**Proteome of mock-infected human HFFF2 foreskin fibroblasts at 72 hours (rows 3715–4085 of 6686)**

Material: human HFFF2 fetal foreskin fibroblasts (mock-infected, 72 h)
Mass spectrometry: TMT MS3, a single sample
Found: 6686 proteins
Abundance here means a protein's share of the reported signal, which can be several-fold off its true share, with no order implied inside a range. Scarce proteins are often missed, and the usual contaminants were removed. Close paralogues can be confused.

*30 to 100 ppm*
Protein AAR2 homolog (AAR2); Acyl-coenzyme A thioesterase 13 (ACOT13); Malonate--CoA ligase ACSF3, mitochondrial (ACSF3); Acylphosphatase-2 (ACYP2); Adipogenesis regulatory factor (ADIRF); AF4/FMR2 family member 4 (AFF4); Arf-GAP domain and FG repeat-containing protein 2 (AGFG2); 1-acyl-sn-glycerol-3-phosphate acyltransferase alpha (AGPAT1); A kinase (PRKA) anchor protein 2 (AKAP2); A-kinase anchor protein 8 (AKAP8); UDP-N-acetylglucosamine transferase subunit ALG13 (ALG13); Amphiphysin (AMPH); Angiopoietin-related protein 2 (ANGPTL2); tRNA endonuclease ANKZF1 (ANKZF1); Amyloid-beta A4 precursor protein-binding family A member 1 (APBA1); ADP-ribosylation factor 6 (ARF6); Rho guanine nucleotide exchange factor 10-like protein (ARHGEF10L); Tether containing UBX domain for GLUT4 (ASPSCR1); Ubiquitin-like protein ATG12 (ATG12); Cysteine protease ATG4B (ATG4B).
Attractin (ATRN); Ataxin-1 (ATXN1); Dehydrogenase/reductase SDR family member 6 (BDH2); BolA-like protein 2 (BOLA2); BLOC-1-related complex subunit 7 (BORCS7); Bromodomain-containing protein 3 (BRD3); Protein BUD31 homolog (BUD31); C2 domain-containing protein 5 (C2CD5); Caspase-6 (CASP6); Chromobox protein homolog 5 (CBX5); Chromobox protein homolog 8 (CBX8); Mitochondrial potassium channel (CCDC51); Coiled-coil domain-containing protein 9 (CCDC9); Cyclin-dependent kinase 13 (CDK13); CDK5 regulatory subunit-associated protein 2 (CDK5RAP2); CUGBP Elav-like family member 2 (CELF2); Centrosomal protein of 290 kDa (CEP290); Cilia- and flagella-associated protein 410 (CFAP410); MICOS complex subunit MIC25 (CHCHD6); Chromodomain-helicase-DNA-binding protein 1-like (CHD1L).
Chondroitin sulfate glucuronyltransferase (CHPF2); Probable cytosolic iron-sulfur protein assembly protein CIAO1 (CIAO1); CDGSH iron-sulfur domain-containing protein 3, mitochondrial (CISD3); Citron Rho-interacting kinase (CIT); Putative lipid scramblase CLPTM1 (CLPTM1); COX assembly mitochondrial protein homolog (CMC1); COMM domain-containing protein 3 (COMMD3); COMM domain-containing protein 4 (COMMD4); Cytochrome c oxidase subunit 7C, mitochondrial (COX7C); CREB-binding protein (CREBBP); Cysteine-rich protein 2 (CRIP2); Rootletin (CROCC); Lambda-crystallin homolog (CRYL1); Chondroitin sulfate N-acetylgalactosaminyltransferase 2 (CSGALNACT2); Cleavage stimulation factor subunit 1 (CSTF1); Cleavage stimulation factor subunit 2 tau variant (CSTF2T); Cystathionine gamma-lyase (CTH); CBP80/20-dependent translation initiation factor (CTIF); Alpha-catulin (CTNNAL1); Cathepsin K (CTSK).
Protein CutA (CUTA); Cytochrome c1, heme protein, mitochondrial (CYC1); Sterol 26-hydroxylase, mitochondrial (CYP27A1); Lipoamide acyltransferase component of branched-chain alpha-keto acid dehydrogenase complex, mitochondrial (DBT); DDB1- and CUL4-associated factor 1 (DCAF1); Deoxycytidine kinase (DCK); Dynactin subunit 5 (DCTN5); Dynactin subunit 6 (DCTN6); DCN1-like protein 5 (DCUN1D5); Probable ATP-dependent RNA helicase DDX10 (DDX10); Probable ATP-dependent RNA helicase DHX37 (DHX37); Dynein axonemal assembly factor 10 (DNAAF10); D-aminoacyl-tRNA deacylase 1 (DTD1); Dual specificity protein phosphatase 3 (DUSP3); Segment polarity protein dishevelled homolog DVL-3 (DVL3); Dynein light chain 2, cytoplasmic (DYNLL2); Dynein light chain Tctex-type 3 (DYNLT3); ER degradation-enhancing alpha-mannosidase-like protein 3 (EDEM3); Polycomb protein EED (EED); Elongation factor 1-alpha 2 (EEF1A2).
EF-hand domain-containing protein D1 (EFHD1); Embryonal Fyn-associated substrate (EFS); Histone-lysine N-methyltransferase EHMT2 (EHMT2); Epsin-2 (EPN2); General transcription and DNA repair factor IIH helicase/translocase subunit XPB (ERCC3); DNA repair endonuclease XPF (ERCC4); Exosome complex component RRP40 (EXOSC3); Exosome complex component RRP42 (EXOSC7); Exosome complex component RRP43 (EXOSC8); Constitutive coactivator of PPAR-gamma-like protein 2 (FAM120C); F-box only protein 9 (FBXO9); Peptidyl-prolyl cis-trans isomerase FKBP2 (FKBP2); Peptidyl-prolyl cis-trans isomerase FKBP5 (FKBP5); FLYWCH family member 2 (FLYWCH2); Formin-like protein 1 (FMNL1); Fragile X messenger ribonucleoprotein 1 (FMR1); Ketosamine-3-kinase (FN3KRP); Fibronectin type III and SPRY domain-containing protein 1 (FSD1); Gamma-aminobutyric acid receptor-associated protein-like 2 (GABARAPL2); GA-binding protein alpha chain (GABPA).
UDP-glucose 4-epimerase (GALE); Polypeptide N-acetylgalactosaminyltransferase 10 (GALNT10); Transcriptional repressor p66-beta (GATAD2B); Glutaryl-CoA dehydrogenase, mitochondrial (GCDH); Glutamate--cysteine ligase regulatory subunit (GCLM); Ganglioside-induced differentiation-associated protein 2 (GDAP2); ADP-ribosylation factor-binding protein GGA3 (GGA3); Growth hormone-inducible transmembrane protein (GHITM); GRB10-interacting GYF protein 1 (GIGYF1); D-glucuronyl C5-epimerase (GLCE); Glycosyltransferase 8 domain-containing protein 2 (GLT8D2); Guanine nucleotide-binding protein subunit beta-4 (GNB4); Glucosamine-6-phosphate deaminase 2 (GNPDA2); G-protein-signaling modulator 2 (GPSM2); Gasdermin-D (GSDMD); Glycogen synthase kinase-3 beta (GSK3B); Eukaryotic peptide chain release factor GTP-binding subunit ERF3B (GSPT2); Transcription initiation factor IIE subunit beta (GTF2E2); Putative GTP-binding protein 6 (GTPBP6); Histidine--tRNA ligase, mitochondrial (HARS2).
HEAT repeat-containing protein 5B (HEATR5B); Probable E3 ubiquitin-protein ligase HECTD4 (HECTD4); Protein HEXIM1 (HEXIM1); Adenosine 5'-monophosphoramidase HINT2 (HINT2); Hydroxymethylglutaryl-CoA synthase, cytoplasmic (HMGCS1); High mobility group nucleosome-binding domain-containing protein 4 (HMGN4); High mobility group nucleosome-binding domain-containing protein 5 (HMGN5); Heat shock protein beta-8 (HSPB8); Isocitrate dehydrogenase [NAD] subunit gamma, mitochondrial (IDH3G); Intraflagellar transport protein 81 homolog (IFT81); Insulin-like growth factor-binding protein 3 (IGFBP3); Inositol polyphosphate-5-phosphatase A (INPP5A); Integrator complex subunit 9 (INTS9); IQ motif and SEC7 domain-containing protein 1 (IQSEC1); Inositol 1,4,5-triphosphate receptor associated 1 (IRAG1); Iron-responsive element-binding protein 2 (IREB2); Pre-mRNA-splicing factor ISY1 homolog (ISY1); Inosine triphosphate pyrophosphatase (ITPA); Protein IWS1 homolog (IWS1); Lysine-specific demethylase 2A (KDM2A).
Kinesin-like protein KIF14 (KIF14); Kinesin-like protein KIF15 (KIF15); Kinesin light chain 4 (KLC4); Lysine-rich nucleolar protein 1 (KNOP1); Trans-3-hydroxy-L-proline dehydratase (L3HYPDH); LanC-like protein 2 (LANCL2); Lysocardiolipin acyltransferase 1 (LCLAT1); G-protein coupled receptor-associated protein LMBRD2 (LMBRD2); Leucine-rich repeat and calponin homology domain-containing protein 2 (LRCH2); Leucine-rich repeat-containing protein 41 (LRRC41); Leucine-rich repeat-containing protein 57 (LRRC57); Volume-regulated anion channel subunit LRRC8A (LRRC8A); U6 snRNA-associated Sm-like protein LSm7 (LSM7); Latent-transforming growth factor beta-binding protein 2 (LTBP2); Lysophospholipase-like protein 1 (LYPLAL1); Macoilin (MACO1); Protein MAK16 homolog (MAK16); Dual specificity mitogen-activated protein kinase kinase 4 (MAP2K4); Dual specificity mitogen-activated protein kinase kinase 7 (MAP2K7); Mitogen-activated protein kinase kinase kinase 4 (MAP3K4).
Mitogen-activated protein kinase 8 (MAPK8); Target of rapamycin complex 2 subunit MAPKAP1 (MAPKAP1); MARCKS-related protein (MARCKSL1); Methyl-CpG-binding domain protein 2 (MBD2); Methyl-CpG-binding domain protein 3 (MBD3); Mini-chromosome maintenance complex-binding protein (MCMBP); Mediator of DNA damage checkpoint protein 1 (MDC1); Methyl-CpG-binding protein 2 (MECP2); Mediator of RNA polymerase II transcription subunit 1 (MED1); Mediator of RNA polymerase II transcription subunit 23 (MED23); Mediator of RNA polymerase II transcription subunit 27 (MED27); Protein MEMO1 (MEMO1); Calcium uptake protein 2, mitochondrial (MICU2); Mesoderm induction early response protein 1 (MIER1); Muskelin (MKLN1); MOB-like protein phocein (MOB4); MORC family CW-type zinc finger protein 3 (MORC3); Myelin protein zero-like protein 1 (MPZL1); Large ribosomal subunit protein uL13m (MRPL13); Large ribosomal subunit protein bL28m (MRPL28).
Large ribosomal subunit protein bL32m (MRPL32); Large ribosomal subunit protein mL62 (MRPL58); Small ribosomal subunit protein uS2m (MRPS2); Mitochondrial peptide methionine sulfoxide reductase (MSRA); Methionine-R-sulfoxide reductase B2, mitochondrial (MSRB2); Protein misato homolog 1 (MSTO1); Phosphatidylinositol-3,5-bisphosphate 3-phosphatase MTMR2 (MTMR2); Metaxin-1 (MTX1); Multivesicular body subunit 12A (MVB12A); Myelin expression factor 2 (MYEF2); Nucleus accumbens-associated protein 1 (NACC1); Glutamine-dependent NAD(+) synthetase (NADSYN1); Neural cell adhesion molecule 1 (NCAM1); Condensin complex subunit 3 (NCAPG); Nuclear cap-binding protein subunit 2 (NCBP2); Nuclear receptor corepressor 1 (NCOR1); Kinetochore protein NDC80 homolog (NDC80); Nuclear distribution protein nudE-like 1 (NDEL1); NADH dehydrogenase [ubiquinone] 1 alpha subcomplex subunit 6 (NDUFA6); NADH dehydrogenase [ubiquinone] 1 alpha subcomplex subunit 8 (NDUFA8).
Complex I intermediate-associated protein 30, mitochondrial (NDUFAF1); NADH dehydrogenase [ubiquinone] 1 alpha subcomplex assembly factor 2 (NDUFAF2); NADH dehydrogenase [ubiquinone] 1 beta subcomplex subunit 7 (NDUFB7); NADH dehydrogenase [ubiquinone] iron-sulfur protein 5 (NDUFS5); Neogenin (NEO1); Nuclear factor of activated T-cells, cytoplasmic 4 (NFATC4); NHS-like protein 2 (NHSL2); NLR family member X1 (NLRX1); Nucleoside diphosphate kinase 3 (NME3); N-myc-interactor (NMI); NPC intracellular cholesterol transporter 2 (NPC2); 5'(3')-deoxyribonucleotidase, cytosolic type (NT5C); NEDD8 ultimate buster 1 (NUB1); Nucleotide triphosphate diphosphatase NUDT15 (NUDT15); Diphosphoinositol polyphosphate phosphohydrolase 1 (NUDT3); Diphosphoinositol polyphosphate phosphohydrolase 2 (NUDT4); Nucleolar and spindle-associated protein 1 (NUSAP1); Protein odr-4 homolog (ODR4); Oxysterol-binding protein-related protein 6 (OSBPL6); OTU domain-containing protein 4 (OTUD4).
Inactive serine protease PAMR1 (PAMR1); Poly(A) polymerase alpha (PAPOLA); Protocadherin gamma-A11 (PCDHGA11); Programmed cell death 1 ligand 2 (PDCD1LG2); All trans-polyprenyl-diphosphate synthase PDSS2 (PDSS2); Platelet endothelial aggregation receptor 1 (PEAR1); 6-phosphofructo-2-kinase/fructose-2,6-bisphosphatase 2 (PFKFB2); Glycerol-3-phosphate phosphatase (PGP); GPI ethanolamine phosphate transferase 2, catalytic subunit (PIGG); Phosphatidylinositol 3-kinase regulatory subunit alpha (PIK3R1); 1-phosphatidylinositol 3-phosphate 5-kinase (PIKFYVE); Phosphatidylinositol 4-phosphate 5-kinase type-1 gamma (PIP5K1C); 5'-3' exonuclease PLD3 (PLD3); Pleckstrin homology domain-containing family M member 2 (PLEKHM2); Protein O-glucosyltransferase 2 (POGLUT2); DNA-directed RNA polymerases I and III subunit RPAC1 (POLR1C); Periphilin-1 (PPHLN1); Peptidyl-prolyl cis-trans isomerase E (PPIE); Serine/threonine-protein phosphatase PP1-alpha catalytic subunit (PPP1CA); Protein phosphatase inhibitor 2 (PPP1R2).
Protein phosphatase 1 regulatory subunit 37 (PPP1R37); Serine/threonine-protein phosphatase 4 regulatory subunit 3A (PPP4R3A); Serine/threonine-protein phosphatase 6 regulatory subunit 2 (PPP6R2); Polyglutamine-binding protein 1 (PQBP1); Proline-rich protein PRCC (PRCC); Guanine nucleotide-exchange factor SEC12 (PREB); 5'-AMP-activated protein kinase subunit beta-1 (PRKAB1); Mitochondrial ribonuclease P catalytic subunit (PRORP); PSME3-interacting protein (PSME3IP1); Receptor-type tyrosine-protein phosphatase F (PTPRF); Partner of Y14 and mago (PYM1); Uncharacterized protein FLJ45252 (Q6ZSR9); Sulfhydryl oxidase 1 (QSOX1); R3H and coiled-coil domain-containing protein 1 (R3HCC1); Ras-related protein Rab-27A (RAB27A); Ras-related protein Rab-31 (RAB31); Rab-like protein 3 (RABL3); Ras-related C3 botulinum toxin substrate 2 (RAC2); Ral GTPase-activating protein subunit alpha-1 (RALGAPA1); RanBP-type and C3HC4-type zinc finger-containing protein 1 (RBCK1).
RNA-binding protein 10 (RBM10); Probable RNA-binding protein 19 (RBM19); RNA-binding protein 6 (RBM6); RalBP1-associated Eps domain-containing protein 1 (REPS1); Replication factor C subunit 3 (RFC3); Regulator of MON1-CCZ1 complex (RMC1); RNA-binding protein with serine-rich domain 1 (RNPS1); Roundabout homolog 1 (ROBO1); Ribulose-phosphate 3-epimerase (RPE); Ribosomal protein S6 kinase alpha-1 (RPS6KA1); Pseudouridylate synthase RPUSD2 (RPUSD2); Ribonucleoside-diphosphate reductase subunit M2 B (RRM2B); RRP15-like protein (RRP15); Ribosomal RNA-processing protein 8 (RRP8); Retrotransposon Gag-like protein 8C (RTL8C); Protein SAAL1 (SAAL1); Histone deacetylase complex subunit SAP130 (SAP130); Small COPII coat GTPase SAR1B (SAR1B); NAD(+) hydrolase SARM1 (SARM1); Stromal cell-derived factor 2-like protein 1 (SDF2L1).
Vesicle-trafficking protein SEC22a (SEC22A); Nucleoporin SEH1 (SEH1L); Selenide, water dikinase 1 (SEPHS1); Septin-10 (SEPTIN10); Histone-lysine N-methyltransferase SETD2 (SETD2); Splicing factor, suppressor of white-apricot homolog (SFSWAP); Leucine-rich repeat protein SHOC-2 (SHOC2); NAD-dependent protein deacetylase sirtuin-1 (SIRT1); NAD-dependent protein deacetylase sirtuin-2 (SIRT2); ADP/ATP translocase 1 (SLC25A4); Mitochondrial outer membrane protein SLC25A46 (SLC25A46); Long-chain fatty acid transport protein 1 (SLC27A1); Long-chain fatty acid transport protein 4 (SLC27A4); Solute carrier family 35 member F6 (SLC35F6); Sodium-coupled neutral amino acid symporter 2 (SLC38A2); Probable RNA polymerase II nuclear localization protein SLC7A6OS (SLC7A6OS); Pre-mRNA-splicing factor SLU7 (SLU7); Stromal membrane-associated protein 2 (SMAP2); SWI/SNF-related matrix-associated actin-dependent regulator of chromatin subfamily A containing DEAD/H box 1 (SMARCAD1); SWI/SNF-related matrix-associated actin-dependent regulator of chromatin subfamily B member 1 (SMARCB1).
Telomerase-binding protein EST1A (SMG6); N-lysine methyltransferase SMYD2 (SMYD2); SNARE-associated protein Snapin (SNAPIN); Snurportin-1 (SNUPN); Sorting nexin-4 (SNX4); Sorting nexin-7 (SNX7); Sorting nexin-8 (SNX8); Sterol O-acyltransferase 1 (SOAT1); SPRY domain-containing protein 4 (SPRYD4); Splicing regulatory glutamine/lysine-rich protein 1 (SREK1); Signal transducer and activator of transcription 5A (STAT5A); Serine/threonine-protein kinase 26 (STK26); Serine/threonine-protein kinase 3 (STK3); Syntaxin-7 (STX7); Syntaxin-binding protein 6 (STXBP6); Transport and Golgi organization protein 6 homolog (TANGO6); Antigen peptide transporter 1 (TAP1); Antigen peptide transporter 2 (TAP2); RISC-loading complex subunit TARBP2 (TARBP2); TBC domain-containing protein kinase-like protein (TBCK).
F-box-like/WD repeat-containing protein TBL1XR1 (TBL1XR1); Telomerase protein component 1 (TEP1); Testis-expressed protein 264 (TEX264); Tuftelin-interacting protein 11 (TFIP11); Trimethylguanosine synthase (TGS1); Thiamine-triphosphatase (THTPA); Transmembrane protein 106B (TMEM106B); Transmembrane protein 11, mitochondrial (TMEM11); Transmembrane protein 230 (TMEM230); Cell cycle control protein 50A (TMEM30A); Torsin-1B (TOR1B); Targeting protein for Xklp2 (TPX2); Transformer-2 protein homolog alpha (TRA2A); TRAF-type zinc finger domain-containing protein 1 (TRAFD1); Trafficking protein particle complex subunit 2-like protein (TRAPPC2L); Thyrotropin-releasing hormone-degrading ectoenzyme (TRHDE); E3 ubiquitin-protein ligase TRIM47 (TRIM47); Multifunctional methyltransferase subunit TRM112-like protein (TRMT112); Trophinin (TRO); Titin (TTN).
Tubby-related protein 3 (TULP3); Thioredoxin-interacting protein (TXNIP); Thymidine phosphorylase (TYMP); Ubiquitin-conjugating enzyme E2 J1 (UBE2J1); Upstream-binding protein 1 (UBP1); Uridine-cytidine kinase-like 1 (UCKL1); Ubiquitin-conjugating enzyme E2 variant 3 (UEVLD); RING finger protein unkempt homolog (UNK); Ubiquitin carboxyl-terminal hydrolase 36 (USP36); Vesicle-associated membrane protein 3 (VAMP3); Vasorin (VASN); Spermatogenesis-defective protein 39 homolog (VIPAS39); Vacuolar protein sorting-associated protein 28 homolog (VPS28); Actin-binding protein WASF1 (WASF1); WASH complex subunit 2C (WASHC2C); WD repeat-containing protein 19 (WDR19); WD repeat-containing protein 41 (WDR41); WD repeat domain phosphoinositide-interacting protein 3 (WDR45B); WD repeat-containing protein 55 (WDR55); WAS/WASL-interacting protein family member 1 (WIPF1).
WAS/WASL-interacting protein family member 2 (WIPF2); Protein Wiz (WIZ); Protein wntless homolog (WLS); Transcriptional repressor protein YY1 (YY1); Zinc finger C3HC-type protein 1 (ZC3HC1); Zinc finger CCHC domain-containing protein 3 (ZCCHC3); Palmitoyltransferase ZDHHC5 (ZDHHC5); Zinc finger C3H1 domain-containing protein (ZFC3H1); Zinc finger matrin-type protein 2 (ZMAT2); Zinc finger protein 281 (ZNF281); Protein ZNRD2 (ZNRD2).